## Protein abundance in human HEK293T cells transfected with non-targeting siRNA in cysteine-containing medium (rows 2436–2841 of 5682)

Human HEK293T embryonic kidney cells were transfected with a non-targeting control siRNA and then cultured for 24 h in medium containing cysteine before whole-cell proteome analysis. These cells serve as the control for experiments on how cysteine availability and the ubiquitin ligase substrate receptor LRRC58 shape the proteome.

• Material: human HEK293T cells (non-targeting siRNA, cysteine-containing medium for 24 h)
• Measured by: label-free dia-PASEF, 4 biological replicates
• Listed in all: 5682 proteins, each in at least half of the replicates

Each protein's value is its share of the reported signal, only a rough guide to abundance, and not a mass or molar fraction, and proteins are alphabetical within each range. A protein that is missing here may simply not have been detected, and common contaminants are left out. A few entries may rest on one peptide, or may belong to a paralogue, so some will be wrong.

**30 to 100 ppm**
• ADAT2
• ADD3
• AFTPH
• AIDA
• ALDH18A1
• AMBRA1
• AP2S1
• ARFGAP3
• ARID3B
• ARID4B
• ARMT1
• ARPC1B
• ARPC5L
• ATG16L1
• ATG9A
• ATP5PO
• ATP6V0D1
• BAIAP2L1
• BICD2
• BORCS8
• CAPN2
• CCDC91
• CCNA2
• CD46
• CD9
• CDC25C
• CDH2
• CEP85
• CERT1
• CHAF1B
• CHTF18
• CIC
• CIP2A
• CLASRP
• CLCC1
• CLPB
• CLUH
• COMMD6
• COMMD9
• COPG1
• COPS8
• CSNK2A1
• CSTF3
• CUTC
• CWC22
• CYRIB
• DCAF7
• DCPS
• DCTN3
• DCXR
• DDX20
• DDX27
• DDX41
• DDX54
• DDX6
• DEFB136
• DGCR8
• DHX8
• DKC1
• DNAAF2
• DNAJC17
• DPYSL2
• DTNA
• EHBP1
• EIF2B1
• ENOPH1
• EPDR1
• EXO1
• EXOSC1
• EXOSC4
• EYA3
• FAM120A
• FAM169A
• FAM184A
• FBLIM1
• FHL2
• FKBP5
• FKBP9
• FOXO3
• FSTL1
• FTH1
• GALK1
• GGA1
• GIGYF1
• GNL2
• GNPDA1
• GPATCH1
• GPBP1
• GRHPR
• GTPBP3
• H1-3
• HABP4
• HCCS
• HLA-B
• HMMR
• HNRNPLL
• HS1BP3
• HSD17B10
• IKBIP
• IMMT
• IMPA1
• JUP
• KDM1A
• KIF4A
• KLRG2
• KRR1
• KRT18
• LYN
• LYPLA2
• M6PR
• MACF1
• MAD1L1
• MAGED1
• MAP1S
• MAP2K1
• MARS1
• MED19
• MIA2
• MLST8
• MPST
• MRPS18C
• MRPS34
• MRTFA
• MRTO4
• MTREX
• MYG1
• NAPA
• NCAM1
• NCAPD2
• NCK2
• NCOA6
• NCS1
• NCSTN
• NDUFA4
• NDUFAF8
• NDUFB11
• NEBL
• NOC2L
• NOC3L
• NPLOC4
• NTMT1
• NTPCR
• NUDT10
• OAT
• OSTM1
• OXCT1
• PALM
• PDHB
• PDLIM4
• PGM3
• PI4KB
• PIMREG
• PKP4
• PMM2
• POLD3
• POLR3D
• PPFIA3
• PPM1F
• PPP1CA
• PPP1CC
• PPP2R5C
• PPP6R1
• PRC1
• PRKAR1A
• PRKRIP1
• PRPS2
• PRR3
• PSME2
• PTGFRN
• PYGO2
• Uncharacterized protein FLJ45252 (Q6ZSR9)
• RAB2A
• RABL3
• RAI1
• RAI14
• RBM23
• REXO4
• RFC4
• RMI2
• RNF138
• RPS27L
• SAP30
• SDF2
• SEC63
• SIVA1
• SLAIN1
• SLC27A4
• SLC4A2
• SMU1
• SNAPIN
• SNCB
• SNRNP48
• SNX18
• SNX27
• SPCS1
• SPECC1
• SRGAP2
• SRP54
• SRP68
• STT3A
• TACC2
• TARBP2
• TBC1D15
• THOC1
• TK1
• TMED5
• TMEM109
• TMEM184C
• TNIP1
• TOM1L2
• TOR1AIP2
• TP53BP2
• TPD52L1
• TRIP4
• UBA3
• UBA5
• UBE2G1
• UBE2R2
• UMPS
• UQCRQ
• USP7
• USP9X
• VAPA
• VRK1
• WASH3P/WASH2P
• WDR82
• ZC3HC1
• ZMYM4
• ZMYND8
• ZNF22
• ZNF598

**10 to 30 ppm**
• AASDHPPT
• AATF
• AGK
• AIFM1
• AKR7A2
• ANK3
• ANKRD39
• AP1G1
• AP3D1
• ARHGEF6
• ARID3A
• ARL6IP1
• ARLN
• ARMC1
• ATAD3B
• ATF3
• ATP1B1
• BCORL1
• BCR
• BLM
• BLOC1S4
• BUB1B
• CCDC174
• CDCA2
• CDR2
• CDR2L
• CENPE
• CENPS
• CENPV
• CEP350
• CHMP1B
• CLSPN
• COLGALT1
• CPLX1
• CTH
• CTNNB1
• CWF19L2
• CXADR
• DDX18
• DHX33
• DNAJA3
• DNAJC10
• DSN1
• EDARADD
• EIF2B5
• ELAC2
• EMC10
• EP300
• ERICH1
• FAM219A
• FANCI
• FHOD1
• FKBPL
• FOXJ3
• GAB1
• GAR1
• GATD1
• GEMIN5
• GFPT1
• GMEB1
• GNAI2
• GOSR1
• GPRIN1
• GTF3C2
• HAUS8
• HAX1
• HECTD1
• HMCES
• HSCB
• ING4
• INTS3
• KAT7
• KAT8
• KIF22
• KIFBP
• KMT2D
• L1RE1
• LAMTOR3
• LARS1
• LIMD2
• LMAN1
• LYPLA1
• MAP1LC3B2/MAP1LC3B
• MAP7D2
• MCM5
• MCMBP
• MDK
• MKRN1
• MND1
• MOB4
• MRPL17
• MRPS18A
• MRPS23
• NAE1
• NAT10
• NCBP1
• NDEL1
• NEXN
• NFKBIB
• NGLY1
• NSD2
• NSL1
• NUP205
• OSBPL11
• PARD6B
• PCF11
• PCYT1A
• PFKP
• PHB2
• PHF8
• PLAA
• PML
• PRPF31
• PRPF8
• PSPH
• PTK7
• PTPA
• PYCR2
• R3HDM1
• RAB10
• RABGGTB
• RAVER1
• RECQL
• RIC8A
• RILPL1
• RIOK2
• RNASEH2B
• RPS6KB1
• SCAMP4
• SCAND1
• SDAD1
• SDHB
• SEC23IP
• SEC61G
• SIPA1
• SLC12A2
• SMC3
• SPTBN2
• STAM2
• STAMBP
• TACO1
• TAF12
• TBCE
• TCF25
• TCF3
• TERF2
• TFAP4
• TIMM44
• TMEM123
• TMEM43
• TRIM25
• TRIM33
• TRIP12
• TWSG1
• UMAD1
• UNC119B
• UPF2
• USP39
• VPS4A
• VTI1B
• WASF3
• WRAP53
• XPNPEP1
• XPOT
• YIPF3
• ZBTB21
• ZEB1
• ZFAND1
• ZFAND3
• ZFC3H1
• ZFX
• ZNF48
• ZNF622
• ZNF658
• ZZZ3